Title: CHLRE_03g194400v5 – Eukaryotic translation initiation factor 3 subunit I in Chlamydomonas reinhardtii

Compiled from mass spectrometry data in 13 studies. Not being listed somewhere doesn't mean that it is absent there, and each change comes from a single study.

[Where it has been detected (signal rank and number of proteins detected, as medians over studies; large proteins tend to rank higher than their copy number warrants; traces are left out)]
* cultured cells	#580 of 2600 (11 studies, middle half 460 to 700)

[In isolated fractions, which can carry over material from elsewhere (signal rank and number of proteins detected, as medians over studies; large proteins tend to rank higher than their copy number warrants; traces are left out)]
* cultured cells, membranes	#350 of 1800 (1 study)
* cultured cells, thylakoids	#640 of 2200 (1 study)